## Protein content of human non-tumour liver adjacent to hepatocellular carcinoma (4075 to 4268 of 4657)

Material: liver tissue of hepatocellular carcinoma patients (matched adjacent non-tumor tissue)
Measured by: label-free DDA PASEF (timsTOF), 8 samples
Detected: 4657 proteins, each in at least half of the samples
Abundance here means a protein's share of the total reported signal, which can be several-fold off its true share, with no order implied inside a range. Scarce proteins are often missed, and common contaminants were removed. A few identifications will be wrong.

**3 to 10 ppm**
Type-1 angiotensin II receptor-associated protein (AGTRAP) [Q6RW13]
Arfaptin-2 (ARFIP2) [P53365]
Rho guanine nucleotide exchange factor 18 (ARHGEF18) [Q6ZSZ5]
E3 ubiquitin-protein ligase ARIH2 (ARIH2) [O95376]
Arpin (ARPIN) [Q7Z6K5]
BET1 homolog (BET1) [O15155]
BolA-like protein 3 (BOLA3) [Q53S33]
COMM domain-containing protein 2 (COMMD2) [Q86X83]
Dedicator of cytokinesis protein 1 (DOCK1) [Q14185]
Bis(5'-adenosyl)-triphosphatase ENPP4 (ENPP4) [Q9Y6X5]
Exosome complex component RRP46 (EXOSC5) [Q9NQT4]
Protein FAM50A (FAM50A) [Q14320]
F-box/LRR-repeat protein 8 (FBXL8) [Q96CD0]
Focadhesin (FOCAD) [Q5VW36]
Guanylate-binding protein 5 (GBP5) [Q96PP8]
ADP-ribosylation factor-binding protein GGA1 (GGA1) [Q9UJY5]
Golgin subfamily A member 1 (GOLGA1) [Q92805]
Golgin subfamily A member 7 (GOLGA7) [Q7Z5G4]
Glypican-4 (GPC4) [O75487]
Glycogen synthase kinase-3 beta (GSK3B) [P49841]
HEAT repeat-containing protein 5B (HEATR5B) [Q9P2D3]
Immunoglobulin lambda variable 7-46 (IGLV7-46) [A0A075B6I9]
Inhibin beta E chain (INHBE) [P58166]
Integrin alpha-X (ITGAX) [P20702]
Uncharacterized protein KIAA2013 (KIAA2013) [Q8IYS2]
Leptin receptor (LEPR) [P48357]
LYR motif-containing protein 4 (LYRM4) [Q9HD34]
Large ribosomal subunit protein bL19m (MRPL19) [P49406]
Large ribosomal subunit protein bL20m (MRPL20) [Q9BYC9]
Large ribosomal subunit protein uL3m (MRPL3) [P09001]
Large ribosomal subunit protein bL32m (MRPL32) [Q9BYC8]
DNA mismatch repair protein Msh6 (MSH6) [P52701]
RNA-binding protein Musashi homolog 2 (MSI2) [Q96DH6]
Translation initiation factor IF-2, mitochondrial (MTIF2) [P46199]
Phosphatidylinositol-3,5-bisphosphate 3-phosphatase MTMR14 (MTMR14) [Q8NCE2]
Neural cell adhesion molecule 1 (NCAM1) [P13591]
Nuclear factor NF-kappa-B p100 subunit (NFKB2) [Q00653]
Olfactomedin-4 (OLFM4) [Q6UX06]
PIH1 domain-containing protein 1 (PIH1D1) [Q9NWS0]
Type 1 phosphatidylinositol 4,5-bisphosphate 4-phosphatase (PIP4P1) [Q86T03]
Phosphatidylserine decarboxylase proenzyme, mitochondrial (PISD) [Q9UG56]
Plexin domain-containing protein 2 (PLXDC2) [Q6UX71]
Serine/threonine-protein phosphatase 2A 65 kDa regulatory subunit A beta isoform (PPP2R1B) [P30154]
Serine/threonine-protein phosphatase 2A 56 kDa regulatory subunit epsilon isoform (PPP2R5E) [Q16537]
Prostamide/prostaglandin F synthase (PRXL2B) [Q8TBF2]
Tyrosine-protein phosphatase non-receptor type 12 (PTPN12) [Q05209]
Ras-related protein Rab-7L1 (RAB29) [O14966]
Ras GTPase-activating protein 1 (RASA1) [P20936]
E3 ubiquitin-protein ligase RING1 (RING1) [Q06587]
E3 ubiquitin-protein ligase RNF14 (RNF14) [Q9UBS8]
E3 ubiquitin-protein ligase BRE1A (RNF20) [Q5VTR2]
Ribonuclease P protein subunit p30 (RPP30) [P78346]
Rhotekin (RTKN) [Q9BST9]
Reticulon-1 (RTN1) [Q16799]
Retinoic acid receptor RXR-alpha (RXRA) [P19793]
Stromal cell-derived factor 2 (SDF2) [Q99470]
Protein Z-dependent protease inhibitor (SERPINA10) [Q9UK55]
Serpin A11 (SERPINA11) [Q86U17]
Histone-lysine N-methyltransferase SETD7 (SETD7) [Q8WTS6]
Solute carrier family 66 member 3 (SLC66A3) [Q8N755]
SPRY domain-containing protein 7 (SPRYD7) [Q5W111]
THO complex subunit 5 (THOC5) [Q13769]
Transmembrane protein 41B (TMEM41B) [Q5BJD5]
TATA element modulatory factor (TMF1) [P82094]
Trafficking protein particle complex subunit 5 (TRAPPC5) [Q8IUR0]
E3 ubiquitin-protein ligase TRIM22 (TRIM22) [Q8IYM9]
Tetratricopeptide repeat protein 9C (TTC9C) [Q8N5M4]
Thioredoxin domain-containing protein 11 (TXNDC11) [Q6PKC3]
Ubiquitin-protein ligase E3C (UBE3C) [Q15386]
Ubiquitin-like domain-containing CTD phosphatase 1 (UBLCP1) [Q8WVY7]
Ubiquitin carboxyl-terminal hydrolase 16 (USP16) [Q9Y5T5]
Ribosome biogenesis protein WDR12 (WDR12) [Q9GZL7]
WD repeat-containing protein 37 (WDR37) [Q9Y2I8]
WD repeat-containing protein 81 (WDR81) [Q562E7]

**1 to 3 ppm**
Angiotensin-converting enzyme (ACE) [P12821]
Actin-like protein 8 (ACTL8) [Q9H568]
A-kinase anchor protein 8-like (AKAP8L) [Q9ULX6]
Apolipoprotein C-IV (APOC4) [P55056]
ADP-ribosylation factor GTPase-activating protein 3 (ARFGAP3) [Q9NP61]
Aspartoacylase (ASPA) [P45381]
BAG family molecular chaperone regulator 1 (BAG1) [Q99933]
BLOC-1-related complex subunit 5 (BORCS5) [Q969J3]
Calcium-binding and coiled-coil domain-containing protein 2 (CALCOCO2) [Q13137]
Calpain-7 (CAPN7) [Q9Y6W3]
Caveolin-2 (CAV2) [P51636]
T-cell surface glycoprotein CD4 (CD4) [P01730]
Cell division cycle protein 23 homolog (CDC23) [Q9UJX2]
Hsp90 co-chaperone Cdc37-like 1 (CDC37L1) [Q7L3B6]
CCAAT/enhancer-binding protein zeta (CEBPZ) [Q03701]
Ceramide synthase 4 (CERS4) [Q9HA82]
Coiled-coil-helix-coiled-coil-helix domain-containing protein 2 (CHCHD2) [Q9Y6H1]
Protein cholesin (CHLSN) [Q9BRJ6]
Chloride intracellular channel protein 6 (CLIC6) [Q96NY7]
Cap-specific mRNA (nucleoside-2'-O-)-methyltransferase 1 (CMTR1) [Q8N1G2]
Copine-2 (CPNE2) [Q96FN4]
Casein kinase I isoform delta (CSNK1D) [P48730]
Dopamine beta-hydroxylase (DBH) [P09172]
DDB1- and CUL4-associated factor 1 (DCAF1) [Q9Y4B6]
ATP-dependent DNA/RNA helicase DHX36 (DHX36) [Q9H2U1]
DIS3-like exonuclease 2 (DIS3L2) [Q8IYB7]
Endonuclease/exonuclease/phosphatase family domain-containing protein 1 (EEPD1) [Q7L9B9]
Exosome complex component RRP40 (EXOSC3) [Q9NQT5]
Exosome complex component MTR3 (EXOSC6) [Q5RKV6]
Exosome complex component RRP45 (EXOSC9) [Q06265]
F-box only protein 7 (FBXO7) [Q9Y3I1]
Glutamate carboxypeptidase 2 (FOLH1) [Q04609]
Geranylgeranyl pyrophosphate synthase (GGPS1) [O95749]
GRB10-interacting GYF protein 2 (GIGYF2) [Q6Y7W6]
G-patch domain and KOW motifs-containing protein (GPKOW) [Q92917]
G-protein coupled receptor family C group 5 member C (GPRC5C) [Q9NQ84]
G-protein-signaling modulator 3 (GPSM3) [Q9Y4H4]
GRAM domain-containing protein 4 (GRAMD4) [Q6IC98]
Glycogen synthase kinase-3 alpha (GSK3A) [P49840]
HEAT repeat-containing protein 1 (HEATR1) [Q9H583]
Protein Hikeshi (HIKESHI) [Q53FT3]
Immunoglobulin-binding protein 1 (IGBP1) [P78318]
Protein Red (IK) [Q13123]
NF-kappa-B essential modulator (IKBKG) [Q9Y6K9]
Inositol polyphosphate 5-phosphatase K (INPP5K) [Q9BT40]
Lysine-specific demethylase 3B (KDM3B) [Q7LBC6]
Lymphocyte cytosolic protein 2 (LCP2) [Q13094]
Protein LSM12 (LSM12) [Q3MHD2]
Cell growth-regulating nucleolar protein (LYAR) [Q9NX58]
DNA replication licensing factor MCM3 (MCM3) [P25205]
Microfibrillar-associated protein 5 (MFAP5) [Q13361]
MICAL-like protein 2 (MICALL2) [Q8IY33]
ER membrane protein complex subunit 5 (MMGT1) [Q8N4V1]
Large ribosomal subunit protein uL29m (MRPL47) [Q9HD33]
Large ribosomal subunit protein mL48 (MRPL48) [Q96GC5]
Large ribosomal subunit protein mL50 (MRPL50) [Q8N5N7]
Small ribosomal subunit protein mS23 (MRPS23) [Q9Y3D9]
Small ribosomal subunit protein uS3m (MRPS24) [Q96EL2]
Phosphatidylinositol-3-phosphate phosphatase MTMR1 (MTMR1) [Q13613]
Nucleoporin NDC1 (NDC1) [Q9BTX1]
Negative elongation factor A (NELFA) [Q9H3P2]
Nexilin (NEXN) [Q0ZGT2]
Nuclear factor 1 A-type (NFIA) [Q12857]
Nischarin (NISCH) [Q9Y2I1]
H/ACA ribonucleoprotein complex subunit 3 (NOP10) [Q9NPE3]
Glucocorticoid receptor (NR3C1) [P04150]
FMR1-interacting protein NUFIP2 (NUFIP2) [Q7Z417]
Nucleoporin Nup37 (NUP37) [Q8NFH4]
Prolyl 4-hydroxylase subunit alpha-2 (P4HA2) [O15460]
Protein PAT1 homolog 1 (PATL1) [Q86TB9]
[Pyruvate dehydrogenase (acetyl-transferring)] kinase isozyme 4, mitochondrial (PDK4) [Q16654]
3-phosphoinositide-dependent protein kinase 1 (PDPK1) [O15530]
Pleckstrin homology domain-containing family A member 5 (PLEKHA5) [Q9HAU0]
Pleckstrin homology domain-containing family A member 7 (PLEKHA7) [Q6IQ23]
Plasmalemma vesicle-associated protein (PLVAP) [Q9BX97]
Polymerase delta-interacting protein 3 (POLDIP3) [Q9BY77]
Phosphopantothenoylcysteine decarboxylase (PPCDC) [Q96CD2]
Liprin-alpha-1 (PPFIA1) [Q13136]
Peptidyl-prolyl cis-trans isomerase G (PPIG) [Q13427]
Serine/threonine-protein phosphatase 4 regulatory subunit 3A (PPP4R3A) [Q6IN85]
cAMP-dependent protein kinase type II-beta regulatory subunit (PRKAR2B) [P31323]
Protein kinase C beta type (PRKCB) [P05771]
Endothelial protein C receptor (PROCR) [Q9UNN8]
Exopolyphosphatase PRUNE1 (PRUNE1) [Q86TP1]
Receptor-type tyrosine-protein phosphatase eta (PTPRJ) [Q12913]
Pseudouridylate synthase 1 homolog (PUS1) [Q9Y606]
Ras-related protein Rab-22A (RAB22A) [Q9UL26]
Rab GTPase-binding effector protein 2 (RABEP2) [Q9H5N1]
RNA-binding protein 26 (RBM26) [Q5T8P6]
Replication factor C subunit 3 (RFC3) [P40938]
E3 ubiquitin ligase RNF121 (RNF121) [Q9H920]
Ribonucleoside-diphosphate reductase large subunit (RRM1) [P23921]
Ribonucleoside-diphosphate reductase subunit M2 B (RRM2B) [Q7LG56]
Protein-associating with the carboxyl-terminal domain of ezrin (SCYL3) [Q8IZE3]
Epsilon-sarcoglycan (SGCE) [O43556]
Paired amphipathic helix protein Sin3a (SIN3A) [Q96ST3]
Sodium- and chloride-dependent GABA transporter 1 (SLC6A1) [P30531]
Sphingomyelin phosphodiesterase 4 (SMPD4) [Q9NXE4]
Protein SON (SON) [P18583]
Secreted phosphoprotein 24 (SPP2) [Q13103]
Cohesin subunit SA-1 (STAG1) [Q8WVM7]
Serine/threonine-protein kinase 38 (STK38) [Q15208]
Syntaxin-17 (STX17) [P56962]
Phosphatidate cytidylyltransferase, mitochondrial (TAMM41) [Q96BW9]
Telomeric repeat-binding factor 2-interacting protein 1 (TERF2IP) [Q9NYB0]
Protein THEMIS2 (THEMIS2) [Q5TEJ8]
Transmembrane protein 176A (TMEM176A) [Q96HP8]
Protein-tyrosine sulfotransferase 2 (TPST2) [O60704]
Tumor necrosis factor receptor type 1-associated DEATH domain protein (TRADD) [Q15628]
Trafficking protein particle complex subunit 6B (TRAPPC6B) [Q86SZ2]
Trafficking protein particle complex subunit 9 (TRAPPC9) [Q96Q05]
Tripartite motif-containing protein 26 (TRIM26) [Q12899]
Thyroid receptor-interacting protein 11 (TRIP11) [Q15643]
Gamma-tubulin complex component 3 (TUBGCP3) [Q96CW5]
Vacuole membrane protein 1 (VMP1) [Q96GC9]
Vacuolar protein sorting-associated protein 37A (VPS37A) [Q8NEZ2]
Vacuolar protein sorting-associated protein 52 homolog (VPS52) [Q8N1B4]
WD repeat-containing protein 3 (WDR3) [Q9UNX4]
WD repeat-containing protein 43 (WDR43) [Q15061]
WD repeat-containing protein 7 (WDR7) [Q9Y4E6]